## Danio rerio tuba7l (Tubulin alpha chain)

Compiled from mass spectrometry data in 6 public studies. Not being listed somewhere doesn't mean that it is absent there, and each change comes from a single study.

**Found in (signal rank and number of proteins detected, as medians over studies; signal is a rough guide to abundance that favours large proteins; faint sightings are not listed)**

sperm [no. 4 of 4700 (1 study)]
PAC2 cells [no. 11 of 6400 (1 study)]
testis [no. 37 of 1100 (1 study)]
embryo [no. 1700 of 5700 (2 studies, 750 to 2700)]

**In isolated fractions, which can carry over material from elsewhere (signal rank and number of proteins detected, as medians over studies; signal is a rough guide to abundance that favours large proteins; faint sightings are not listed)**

brain, myelin [no. 19 of 480 (1 study)]